## Drosophila melanogaster Pepck2 (Phosphoenolpyruvate carboxykinase [GTP])

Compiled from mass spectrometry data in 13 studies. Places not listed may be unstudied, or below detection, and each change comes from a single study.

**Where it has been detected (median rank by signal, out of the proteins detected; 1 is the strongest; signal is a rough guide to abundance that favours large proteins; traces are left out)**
* flight muscle — rank 320 of 2200 (1 study)
* prepupa — rank 730 of 6900 (1 study)
* midgut — rank 430 of 1900 (2 studies, 320 to 540)
* head — rank 1100 of 5300 (3 studies, 700 to 1400)
* larva — rank 1100 of 5100 (2 studies, 1100 to 1200)
* testis — rank 3200 of 5700 (1 study)

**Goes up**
* fat body of third instar Drosophila melanogaster larvae | POLγ exonuclease-deficient mtDNA mutator vs tamas wild-type control | 6.4-fold (n=4)
* dissected guts of adult female Drosophila melanogaster | P. entomophila infection (16 h) vs uninfected | 1.6-fold (n=5)
* intestines of adult Drosophila melanogaster | lgl mutant vs wild type, at 6 h | 6.3-fold (n=3)
* whole third instar Drosophila melanogaster larvae | POLγ exonuclease-deficient mtDNA mutator vs tamas wild-type control | 2.4-fold (n=4)

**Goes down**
* indirect flight muscles of adult Drosophila melanogaster | salm knockdown vs wild type | 9.4-fold (n=2)

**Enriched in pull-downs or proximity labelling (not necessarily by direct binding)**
* NeutrAvidin pull-downs of biotinylated proteins from fat body of Drosophila melanogaster larvae 6 h after wing imaginal disc ablation | Golgi Mgat2-TurboID vs cytosolic V5-TurboID labeling | 34-fold (n=3)
* NeutrAvidin pull-downs of biotinylated proteins from fat body of Drosophila melanogaster larvae 6 h after wing imaginal disc ablation | ER BirA*G3-ER vs cytosolic V5-TurboID labeling | 46-fold (n=3)
* NeutrAvidin pull-downs of biotinylated proteins from fat body of Drosophila melanogaster larvae 0 h after wing imaginal disc ablation | Golgi Mgat2-TurboID vs cytosolic V5-TurboID labeling | 7.6-fold (n=3)
* NeutrAvidin pull-downs of biotinylated proteins from fat body of Drosophila melanogaster larvae 0 h after wing imaginal disc ablation | ER BirA*G3-ER vs cytosolic V5-TurboID labeling | 12-fold (n=3)

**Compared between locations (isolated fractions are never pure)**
* Drosophila melanogaster | jump muscle vs flight muscle | 10-fold lower (n=2)